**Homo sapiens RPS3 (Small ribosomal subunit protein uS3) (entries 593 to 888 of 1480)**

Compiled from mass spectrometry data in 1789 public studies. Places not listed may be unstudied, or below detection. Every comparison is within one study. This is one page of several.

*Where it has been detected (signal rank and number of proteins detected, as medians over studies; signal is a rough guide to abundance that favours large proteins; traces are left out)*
peripheral blood mononuclear cells [rank 240 of 5900 (5 studies, 130 to 280)]
activated CD4+ T cells [rank 190 of 3400 (1 study)]
bone marrow [rank 200 of 3800 (2 studies)]
ALL-SIL cells [rank 180 of 3300 (1 study)]
ReN-derived astrocytes [rank 150 of 2300 (1 study)]
adrenal gland [rank 250 of 6300 (3 studies, 180 to 360)]
HCC827 cells [rank 220 of 4500 (2 studies, 180 to 260)]
coronary artery smooth muscle cells [rank 190 of 3600 (2 studies, 180 to 200)]
pancreatic stroma [rank 140 of 2000 (1 study)]
macrophages [rank 200 of 3600 (2 studies, 190 to 200)]
tonsil [rank 190 of 3600 (2 studies, 190 to 200)]
MNT-1 cells [rank 250 of 5800 (2 studies, 91 to 400)]
thyroid gland [rank 200 of 4000 (3 studies, 160 to 240)]
glioblastoma [rank 190 of 3400 (8 studies, middle half 97 to 210)]
kidney organoids [rank 200 of 3800 (2 studies, 170 to 240)]
pancreatic ductal adenocarcinoma cells [rank 120 of 1400 (1 study)]
mature monocyte-derived dendritic cells (Homo sapiens with human herpesvirus 2) [rank 200 of 3800 (1 study)]
HCT-15 cells [rank 250 of 5900 (2 studies, 48 to 460)]
Huh7 cells (Homo sapiens with Dengue virus) [rank 140 of 1800 (1 study)]
epithelial cells [rank 180 of 2900 (1 study)]
ileum [rank 200 of 3500 (1 study)]
LUHMES cells [rank 230 of 4700 (2 studies, 44 to 420)]
LX-2 cells [rank 290 of 7300 (2 studies, 200 to 370)]
pancreatic tumor [rank 240 of 5100 (4 studies, 160 to 380)]
pleura [rank 250 of 5500 (1 study)]
PeTa cells [rank 210 of 3700 (1 study)]
colon mucosa [rank 210 of 3700 (4 studies, 150 to 500)]
HGEK-16 gingival keratinocytes [rank 190 of 3100 (1 study)]
peripheral blood leukocytes [rank 220 of 4100 (1 study)]
tumor-associated macrophages [rank 240 of 4700 (2 studies, 150 to 320)]
LGG275 astrocytoma cells [rank 250 of 5300 (1 study)]
duodenum [rank 130 of 1300 (2 studies, 110 to 140)]
HGEK-16 gingival keratinocytes (Homo sapiens with Aggregatibacter aphrophilus with Aggregatibacter actinomycetemcomitans) [rank 200 of 3300 (1 study)]
stem cell-derived islets [rank 240 of 4700 (1 study)]
DAOY cells [rank 270 of 5900 (2 studies, 47 to 490)]
T-ALL cells [rank 240 of 4800 (2 studies, 120 to 360)]
bone marrow plasma cells [rank 240 of 4900 (2 studies, 80 to 410)]
pheochromocytoma cells [rank 210 of 3600 (1 study)]
SQ20B cells [rank 200 of 3200 (1 study)]
NUGC-4 cells [rank 170 of 2300 (1 study)]
olfactory mucosa [rank 200 of 3300 (1 study)]
cortical neurons [rank 160 of 2200 (1 study)]
acute myeloid leukemia cells [rank 230 of 4300 (1 study)]
SUIT-2.028 cells [rank 150 of 1700 (1 study)]
Caki-1 cells [rank 170 of 2200 (3 studies, 91 to 260)]
KGN cells [rank 230 of 4100 (3 studies, 140 to 230)]
vertebra [rank 270 of 5700 (1 study)]
decidua [rank 160 of 1900 (1 study)]
lung alveoli [rank 150 of 1700 (1 study)]
Caki-2 cells [rank 160 of 2100 (2 studies, 120 to 210)]
embryoid bodies [rank 310 of 7200 (1 study)]
HGEK-16 gingival keratinocytes (Homo sapiens with Aggregatibacter actinomycetemcomitans) [rank 210 of 3300 (1 study)]
bone marrow mesenchymal progenitor cells [rank 210 of 3500 (1 study)]
iPSC-derived cortical neurons [rank 270 of 5500 (2 studies, 100 to 430)]
thoracic aorta [rank 300 of 6800 (1 study)]
organotypic epidermis [rank 300 of 6700 (1 study)]
HK-2 cells [rank 250 of 4600 (2 studies, 220 to 280)]
fibroblastic foci [rank 160 of 2000 (2 studies, 140 to 180)]
patient-derived glioblastoma cells [rank 230 of 4100 (1 study)]
thymus [rank 200 of 3100 (1 study)]
HCC38 cells [rank 120 of 960 (1 study)]
K029A cells [rank 300 of 6600 (1 study)]
OV231 cells [rank 320 of 7200 (1 study)]
jejunal enterocytes [rank 290 of 6200 (1 study)]
striatum [rank 110 of 840 (1 study)]
SK-OV-3 cells [rank 220 of 3400 (6 studies, 95 to 720)]
hepatic progenitor cells [rank 220 of 3400 (1 study)]
lateral ganglionic eminence [rank 110 of 770 (1 study)]
intestinal organoid monolayers (Homo sapiens with microbial community) [rank 310 of 6300 (1 study)]
MSTO-211H spheroids [rank 75 of 360 (1 study)]
bile duct [rank 210 of 2800 (2 studies)]
SGBS preadipocytes [rank 200 of 2600 (1 study)]
ovarian clear cell carcinoma cells [rank 310 of 6100 (1 study)]
iPSC-derived neural stem cells (Homo sapiens with Zika virus) [rank 150 of 1500 (1 study)]
induced regulatory T cells [rank 240 of 3500 (1 study)]
pelvis [rank 300 of 5400 (1 study)]
ileal surface epithelium [rank 130 of 1100 (1 study)]
CHME3 cells [rank 250 of 3800 (1 study)]
intervertebral disc (Homo sapiens with Mycobacterium tuberculosis) [rank 150 of 1400 (1 study)]
monocyte-derived macrophages [rank 250 of 3900 (10 studies, middle half 200 to 300)]
skull [rank 260 of 4200 (2 studies, 240 to 280)]
primary hepatocytes [rank 290 of 4900 (3 studies, 200 to 360)]
bone marrow-derived mesenchymal stromal cells [rank 100 of 650 (1 study)]
pelvis bone marrow [rank 310 of 5500 (1 study)]
hepatocytes [rank 250 of 3500 (7 studies, 160 to 620)]
HFF-1 cells (Homo sapiens with Monkeypox virus) [rank 230 of 3000 (1 study)]
gingival epithelial cells [rank 140 of 1100 (1 study)]
HGEK-16 gingival keratinocytes (Homo sapiens with Aggregatibacter aphrophilus) [rank 240 of 3300 (1 study)]
cerebellar white matter [rank 120 of 890 (1 study)]
articular cartilage [rank 260 of 3800 (2 studies, 160 to 370)]
bronchial epithelial cells (Homo sapiens with Severe acute respiratory syndrome-related coronavirus) [rank 310 of 5400 (1 study)]
SU-DIPGXIII cells [rank 220 of 2600 (1 study)]
urothelial tumoroids [rank 260 of 3800 (1 study)]
dorsal subventricular zone [rank 120 of 770 (1 study)]
skin-derived mast cells [rank 270 of 4100 (1 study)]
midbrain organoids [rank 280 of 4400 (2 studies, 180 to 380)]
kidney tubules [rank 300 of 5000 (1 study)]
bronchial epithelial cells (Homo sapiens with Severe acute respiratory syndrome coronavirus 2) [rank 320 of 5400 (1 study)]
HCC1937 cells [rank 280 of 4100 (1 study)]
skin mast cells [rank 230 of 2900 (1 study)]
naive pluripotent stem cells [rank 280 of 4300 (1 study)]
monocyte-derived dendritic cells [rank 200 of 2100 (1 study)]
Huh7 cells (Homo sapiens with Zika virus) [rank 180 of 1800 (1 study)]
adipose tissue mast cells [rank 240 of 3000 (1 study)]
pancreatic tumor stroma [rank 190 of 1900 (1 study)]
distal colon [rank 170 of 1600 (1 study)]
gastric tumor stroma [rank 170 of 1500 (1 study)]
spinal cord [rank 130 of 820 (1 study)]
glioblastoma stem cells [rank 240 of 2900 (2 studies, 130 to 350)]
EBC-1 cells [rank 320 of 5000 (2 studies, 97 to 530)]
granulosa cells [rank 290 of 4000 (4 studies, 140 to 460)]
BJ fibroblasts [rank 230 of 2500 (1 study)]
Patu-T cells [rank 240 of 2800 (1 study)]
pancreatic stellate cells [rank 240 of 2600 (2 studies, 100 to 370)]
HEK293T cells (Homo sapiens with Severe acute respiratory syndrome coronavirus 2) [rank 340 of 5200 (1 study)]
internal thoracic artery endothelial cells [rank 250 of 3000 (1 study)]
adipose-derived mesenchymal stromal cells [rank 35 of 57 (1 study)]
differentiated SH-SY5Y cells [rank 170 of 1300 (1 study)]
urothelial tumor cells [rank 280 of 3700 (1 study)]
CuFi-5 cells [rank 280 of 3700 (1 study)]
subplate [rank 140 of 830 (1 study)]
liver [rank 320 of 4700 (21 studies, middle half 250 to 400)]
melanoma tumor [rank 250 of 2700 (1 study)]
pancreatic cancer cell lines [rank 280 of 3500 (1 study)]
placental villi [rank 270 of 3200 (1 study)]
proximal colon [rank 190 of 1600 (1 study)]
ovary [rank 290 of 3600 (2 studies, 230 to 340)]
synovial fibroblasts [rank 220 of 2200 (3 studies, 88 to 560)]
intestinal organoids [rank 170 of 1200 (2 studies, 120 to 210)]
1411H cells [rank 220 of 2100 (1 study)]
placental villi (Homo sapiens with Zika virus) [rank 280 of 3200 (1 study)]
umbilical cord blood [rank 230 of 2200 (1 study)]
ascending colon [rank 230 of 2300 (1 study)]
LM2 cells [rank 420 of 7400 (1 study)]
alveoli [rank 180 of 1400 (1 study)]
pluripotent stem cell-derived neurons [rank 320 of 4100 (1 study)]
hepatocyte spheroids [rank 280 of 3200 (3 studies, 270 to 540)]
urinary bladder [rank 280 of 3100 (2 studies, 200 to 360)]
kidney tubulointerstitium [rank 410 of 6800 (1 study)]
retinal pigment epithelium [rank 420 of 7100 (1 study)]
iPSC-derived retinal pigment epithelium [rank 440 of 7600 (1 study)]
endothelial cells [rank 260 of 2700 (2 studies)]
iPSC-derived neural stem cells (Homo sapiens with Dengue virus) [rank 200 of 1500 (1 study)]
skin [rank 220 of 1800 (17 studies, middle half 130 to 390)]
gingiva [rank 200 of 1400 (1 study)]
circulating osteoprogenitor cells [rank 280 of 2900 (1 study)]
kidney cortex [rank 290 of 3100 (3 studies, 35 to 560)]
C3A cells [rank 310 of 3400 (1 study)]
hippocampal graft (Homo sapiens with Mus musculus) [rank 460 of 7600 (1 study)]
air-liquid interface bronchial epithelial cultures (Homo sapiens with Rhinovirus C) [rank 230 of 1900 (1 study)]
brown adipocytes [rank 290 of 3100 (1 study)]
SNU-475 cells [rank 170 of 1000 (1 study)]
colon submucosa/wall [rank 290 of 3000 (1 study)]
HepaRG cells [rank 260 of 2200 (3 studies, 170 to 350)]
chorionic villi [rank 180 of 1100 (2 studies, 93 to 270)]
cartilage [rank 140 of 620 (1 study)]
sonicate fluid [rank 290 of 2700 (1 study)]
lung [rank 310 of 3200 (10 studies, middle half 260 to 380)]
MO3.13 cells [rank 240 of 1800 (4 studies, 70 to 390)]
paraganglioma [rank 330 of 3500 (1 study)]
lymph node [rank 250 of 2000 (1 study)]
menstrual blood-derived mesenchymal stem cells [rank 200 of 1300 (1 study)]
anus [rank 280 of 2600 (1 study)]
endometrial stromal cells [rank 200 of 1300 (1 study)]
3D bone model [rank 330 of 3300 (1 study)]
H1975 cells [rank 310 of 3000 (1 study)]
carotid atherosclerotic plaque [rank 310 of 3000 (2 studies)]
skeletal muscle myotubes [rank 340 of 3400 (2 studies, 250 to 440)]
HBLAK cells [rank 290 of 2400 (1 study)]
placenta [rank 240 of 1600 (3 studies, 140 to 390)]
prostate [rank 300 of 2500 (4 studies, 130 to 360)]
reticulocytes [rank 200 of 1200 (1 study)]
glomerulus [rank 250 of 1600 (6 studies, 140 to 340)]
trigeminal ganglion [rank 290 of 2300 (1 study)]
WM989-A6-G3 cells [rank 100 of 280 (1 study)]
RC-K8 cells [rank 540 of 7800 (1 study)]
intracellular in epithelial cells (Pseudomonas aeruginosa with Homo sapiens) [rank 410 of 4200 (1 study)]
NCI-H929 cells [rank 580 of 8500 (1 study)]
BxPC-3 cells [rank 340 of 2800 (4 studies, 100 to 520)]
entorhinal cortex [rank 440 of 4800 (1 study)]
epidermal keratinocytes [rank 350 of 2900 (3 studies, 130 to 460)]
uterosacral ligament [rank 190 of 870 (1 study)]
diffuse intrinsic pontine glioma cells [rank 330 of 2600 (1 study)]
CA1 region of hippocampus [rank 480 of 5300 (1 study)]
Huh7 cells (Homo sapiens with Poliovirus) [rank 280 of 1800 (1 study)]
retina [rank 420 of 4100 (2 studies, 320 to 520)]
BeWo b30 cells [rank 420 of 4000 (1 study)]
kidney [rank 360 of 3000 (9 studies, middle half 320 to 400)]
choroid plexus organoids [rank 540 of 6300 (1 study)]
perirhinal cortex [rank 470 of 4900 (1 study)]
left ventricle [rank 480 of 5000 (5 studies, 210 to 1100)]
nasal mucosa [rank 340 of 2400 (2 studies, 220 to 450)]
testis [rank 430 of 3900 (2 studies, 310 to 550)]
high-grade glioma [rank 400 of 3500 (2 studies, 190 to 620)]
uterine fluid [rank 340 of 2400 (1 study)]
amnion [rank 320 of 2100 (1 study)]
germinal vesicle oocytes [rank 540 of 6000 (1 study)]
testicular peritubular cells [rank 350 of 2600 (2 studies, 250 to 460)]
breast [rank 330 of 2300 (6 studies, 130 to 400)]
intestinal epithelial cell monolayers [rank 530 of 5500 (1 study)]
terminal ileum [rank 280 of 1500 (1 study)]
dermis [rank 340 of 2300 (3 studies, 300 to 850)]
meningioma [rank 240 of 1100 (3 studies, 160 to 260)]
meninges [rank 390 of 2800 (2 studies, 380 to 390)]
substantia nigra [rank 520 of 4800 (3 studies, 290 to 550)]
tumor interstitial fluid [rank 360 of 2200 (1 study)]
B cells [rank 410 of 2900 (3 studies, 82 to 510)]
adipocytes [rank 460 of 3700 (2 studies, 420 to 510)]
MCF7-TR cells [rank 270 of 1300 (1 study)]
upper respiratory tract swabs (Homo sapiens with Severe acute respiratory syndrome coronavirus 2) [rank 270 of 1200 (1 study)]
vertebra bone marrow [rank 570 of 5400 (1 study)]
HEK293T cells (Homo sapiens with Human immunodeficiency virus 2) [rank 220 of 820 (1 study)]
brainstem [rank 490 of 4000 (1 study)]
thyroid [rank 340 of 1900 (3 studies, 300 to 370)]
OCI-Ly1 cells [rank 700 of 7900 (1 study)]
MDA-MB-435 cells [rank 360 of 2000 (1 study)]
myocardium [rank 430 of 2800 (1 study)]
hepatocyte-like cells [rank 470 of 3300 (1 study)]
OE33 cells [rank 560 of 4600 (2 studies, 52 to 1100)]
lymph node perfusate [rank 320 of 1500 (1 study)]
tear fluid [rank 440 of 2700 (6 studies, 280 to 800)]
brain [rank 590 of 4700 (5 studies, 270 to 860)]
aortic valve [rank 530 of 3800 (1 study)]
gingival crevicular fluid (Homo sapiens with microbial community) [rank 430 of 2500 (1 study)]
temporal artery [rank 560 of 4200 (1 study)]
blood neutrophils [rank 520 of 3500 (10 studies, middle half 470 to 670)]
lung airway cells [rank 340 of 1500 (1 study)]
appendix [rank 400 of 2000 (1 study)]
oocytes [rank 390 of 1900 (1 study)]
mitral valve [rank 390 of 1900 (2 studies, 370 to 420)]
premotor cortex [rank 550 of 3700 (1 study)]
JJN-3 cells [rank 840 of 8400 (1 study)]
sperm [rank 470 of 2600 (9 studies, middle half 320 to 500)]
NLF cells [rank 550 of 3600 (1 study)]
left ventricle myocardium [rank 400 of 1800 (2 studies, 350 to 440)]
heart [rank 490 of 2800 (5 studies, 200 to 550)]
skull bone marrow [rank 620 of 4300 (1 study)]
left atrium [rank 690 of 5300 (1 study)]
right atrium [rank 690 of 5200 (2 studies, 620 to 760)]
skeletal muscle [rank 450 of 2200 (15 studies, middle half 400 to 600)]
femoral artery [rank 590 of 3600 (1 study)]
myospheres [rank 480 of 2500 (1 study)]
ocular surface [rank 390 of 1600 (1 study)]
intestine [rank 480 of 2400 (2 studies, 27 to 930)]
sensorimotor cortex [rank 570 of 3200 (1 study)]
glomeruli [rank 290 of 790 (5 studies, 120 to 430)]
metastatic pancreatic ductal adenocarcinoma tumor [rank 860 of 7000 (1 study)]
lung fibroblasts on scaffold [rank 210 of 390 (1 study)]
B-ALL cells [rank 450 of 1800 (1 study)]
NCM460 cells [rank 390 of 1300 (1 study)]
medulla-derived Silk-Ovarioids [rank 260 of 580 (1 study)]
2-cell embryo [rank 830 of 6100 (1 study)]
cerebral cortex [rank 730 of 4600 (6 studies, 97 to 970)]
neutrophils [rank 580 of 2900 (5 studies, 290 to 1400)]
PEO1 cells [rank 850 of 6300 (1 study)]
middle temporal gyrus [rank 620 of 3200 (1 study)]
olfactory bulb [rank 600 of 3000 (2 studies, 360 to 840)]
interventricular septum [rank 800 of 5400 (1 study)]
iris [rank 580 of 2800 (1 study)]
hair shaft [rank 230 of 440 (2 studies, 200 to 260)]
mammary gland [rank 340 of 950 (1 study)]
thrombus [rank 540 of 2300 (1 study)]
outer annulus fibrosus [rank 440 of 1500 (1 study)]
arterial media [rank 300 of 670 (1 study)]
visceral adipose tissue [rank 550 of 2300 (3 studies, 320 to 820)]
heart left ventricle [rank 640 of 3100 (5 studies, 400 to 1100)]
intervertebral disc [rank 440 of 1400 (1 study)]
vertebral bone [rank 220 of 360 (1 study)]
hippocampus [rank 770 of 4200 (3 studies, 500 to 840)]
subcutaneous adipose tissue [rank 660 of 3100 (4 studies, 380 to 900)]
occipital cortex [rank 740 of 3800 (1 study)]
muscle-tendon tissue [rank 660 of 3000 (1 study)]
follicular fluid [rank 380 of 980 (1 study)]
dental pulp [rank 360 of 870 (1 study)]
NBL-S cells [rank 760 of 3900 (1 study)]
lens capsule [rank 320 of 680 (2 studies, 290 to 350)]
right atrial appendage [rank 770 of 3900 (1 study)]
cortex-derived Silk-Ovarioids [rank 300 of 580 (1 study)]
alveolar type 2 epithelial cells [rank 640 of 2600 (1 study)]
infrarenal aorta [rank 610 of 2300 (1 study)]
prefrontal cortex [rank 520 of 1600 (3 studies, 500 to 1100)]
epiretinal membrane [rank 450 of 1200 (1 study)]
HCA2 fibroblasts [rank 590 of 2000 (1 study)]
3D intestinal model (Homo sapiens with Entamoeba histolytica) [rank 470 of 1200 (1 study)]
3D intestinal model [rank 450 of 1100 (1 study)]
vestibular schwannoma [rank 320 of 530 (1 study)]
type 1 skeletal muscle fibers [rank 600 of 1900 (1 study)]
HFF cells infected with parasites (Toxoplasma gondii with Homo sapiens) [rank 880 of 4000 (1 study)]
occipital artery [rank 900 of 4200 (1 study)]
abdominal aorta [rank 360 of 600 (1 study)]
temporal cortex [rank 1000 of 4800 (2 studies, 650 to 1400)]
white matter [rank 660 of 2000 (6 studies, 600 to 800)]
sural nerve [rank 450 of 920 (1 study)]
coronary artery [rank 440 of 880 (1 study)]
leukocytes [rank 450 of 880 (1 study)]
Hs68 cells [rank 520 of 1200 (1 study)]